## ERP29 Endoplasmic reticulum resident protein 29 in Callithrix jacchus [F7C9F2]

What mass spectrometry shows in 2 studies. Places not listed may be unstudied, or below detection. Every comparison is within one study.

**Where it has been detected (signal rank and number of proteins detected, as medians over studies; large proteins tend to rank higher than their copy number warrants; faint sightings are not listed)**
testis; no. 35 of 2500 (1 study)
testicular peritubular cells; no. 730 of 2200 (1 study)

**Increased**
bleomycin (25 µg/ml, 24 h, analysed after 10 days) vs DMSO vehicle, in immortalized marmoset testicular peritubular cells (iMKTPC) in culture: 1.6x (n=4)